== MDH2, Malate dehydrogenase, cytoplasmic, Saccharomyces cerevisiae ==

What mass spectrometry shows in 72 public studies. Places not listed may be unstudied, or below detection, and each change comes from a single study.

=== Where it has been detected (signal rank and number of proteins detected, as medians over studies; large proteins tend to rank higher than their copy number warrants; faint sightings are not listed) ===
meiotic cells | no. 64 of 2600 (1 study)
colonies | no. 230 of 2500 (1 study)
cultured cells | no. 1100 of 3300 (64 studies, middle half 430 to 1600)

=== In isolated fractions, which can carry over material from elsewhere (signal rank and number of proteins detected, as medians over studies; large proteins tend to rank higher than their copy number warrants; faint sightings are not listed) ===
cultured cells, vacuoles | no. 530 of 2000 (1 study)

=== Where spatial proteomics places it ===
cytosol | yeast cells

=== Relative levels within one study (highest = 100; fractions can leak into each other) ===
fractions of cultured cells: whole 100, crude membranes 92, ER membranes, Rtn1 immunoisolation 24, carbonate-washed membranes 13
fractions of cultured cells: 3,000 g pellet 100, 1,000 g pellet 93, 12,000 g pellet 81, 6,000 g pellet 75, down to cytosol 47

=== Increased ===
42 °C for 60 min vs 25 °C, wild type [Saccharomyces cerevisiae cells]: 7.9-fold (n=3)
42 °C for 60 min vs 25 °C, Hsf1-depleted Msn2/4-deleted cells [Saccharomyces cerevisiae cells]: 3.3-fold (n=3)
Hsf1 depletion with Msn2/Msn4 deletion vs wild type, at 37 °C for 60 min [Saccharomyces cerevisiae cells]: 3.4-fold (n=2)
48 h vs 24 h of growth, wild type [Saccharomyces cerevisiae whole-cell lysates from liquid culture]: 9.3-fold (n=4)
2 h glycerol at 37°C vs glucose, wild type [Saccharomyces cerevisiae BY4741 cells]: 1.7-fold (n=4)
desiccated and rehydrated soluble fraction vs total lysate [clarified lysate of Saccharomyces cerevisiae BY4742 cells from log-phase culture]: 1.8-fold (n=3)
gid4 deletion vs wild type, both on glucose [Saccharomyces cerevisiae cells]: 3.8-fold (n=4)
gid9 deletion vs wild type, both on glucose [Saccharomyces cerevisiae cells]: 4.2-fold (n=4)
ethanol vs glucose as carbon source, wild type [Saccharomyces cerevisiae cells]: 26-fold (n=4)
oleate vs glucose as carbon source [whole cells of Saccharomyces cerevisiae strain BY4741]: 27-fold (n=4)
glucose starvation in SC medium for 20 h vs exponential growth in glucose medium [haploid Saccharomyces cerevisiae cells grown in SCD medium]: 5.6-fold (n=4)

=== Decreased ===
nitrogen limitation (C/N 30) vs carbon limitation [Saccharomyces cerevisiae chemostat cultures at dilution rate 0.2 per hour]: 2.2-fold (n=2)
nitrogen limitation (C/N 50) vs carbon limitation [Saccharomyces cerevisiae chemostat cultures at dilution rate 0.2 per hour]: 2-fold (n=2)
ups1Δ vs wild type [Saccharomyces cerevisiae cells grown in synthetic complete glucose medium]: 1.5-fold (n=4)
30 min recovery vs YPE growth, wild type [Saccharomyces cerevisiae cells]: 3.3-fold (n=3)
2 h recovery vs YPE growth, wild type [Saccharomyces cerevisiae cells]: 14-fold (n=3)
PMR1 deletion vs wild type [Saccharomyces cerevisiae cells grown on synthetic minimal glucose medium for 24 h]: 1.9-fold (n=3)
pho81 deletion vs wild type, both under phosphate starvation [Saccharomyces cerevisiae W303-derived yeast cells]: 3.5-fold (n=3)
atg13 pho81 double deletion vs wild type, both under phosphate starvation [Saccharomyces cerevisiae W303-derived yeast cells]: 2.6-fold (n=3)
atg13 deletion vs wild type, both under nitrogen starvation [Saccharomyces cerevisiae W303-derived yeast cells]: 2.5-fold (n=3)
atg13 pho81 double deletion vs wild type, both under nitrogen starvation [Saccharomyces cerevisiae W303-derived yeast cells]: 2.3-fold (n=3)
antimycin A vs no antimycin A, 20 h glucose starvation [haploid Saccharomyces cerevisiae cells grown in SCD medium]: 7.1-fold (n=4)

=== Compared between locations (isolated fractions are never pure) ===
Elo3-isolated ER membranes vs whole cell lysate [Saccharomyces cerevisiae cells expressing Elo3 bait grown in SCD complete medium]: 5.7-fold lower (n=3)
Rtn1-isolated ER membranes vs whole cell lysate [Saccharomyces cerevisiae cells expressing Rtn1 bait grown in SCD complete medium]: 5.1-fold lower (n=3)

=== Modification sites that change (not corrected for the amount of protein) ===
T6 phosphorylation (P22133): 8 days of starvation vs exponential growth, both untreated [Saccharomyces cerevisiae cells grown in SD medium]: quantified only in day 8 untreated (n=3)
T6 phosphorylation (P22133): nitrogen starvation vs exponential growth, wild type [Saccharomyces cerevisiae wild-type cells grown in synthetic dextrose complete medium]: 1.5-fold higher (n=6)